# prr33, Proline-rich 33 in Danio rerio

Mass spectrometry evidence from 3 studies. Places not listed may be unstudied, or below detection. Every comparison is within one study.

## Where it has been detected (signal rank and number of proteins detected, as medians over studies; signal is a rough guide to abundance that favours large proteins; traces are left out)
embryo  no. 320 of 7700 (1 study)
larva  no. 1100 of 6000 (1 study)
larval trunk  no. 2000 of 5700 (1 study)